Ihd2p (IHD2) in Candida albicans

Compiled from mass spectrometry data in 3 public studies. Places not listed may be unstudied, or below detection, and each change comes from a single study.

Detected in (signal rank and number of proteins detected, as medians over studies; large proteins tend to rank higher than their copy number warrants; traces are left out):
* cultured cells; #2000 of 3300 (1 study)
* bone marrow-derived macrophages (Mus musculus with Candida albicans); #6300 of 9300 (1 study)

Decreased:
* Spider medium vs YNB minimal medium — Candida albicans SC5314 cells — 3.6-fold (n=4)
* gid5 deletion vs wild type — Candida albicans cells — 2.1-fold (n=3)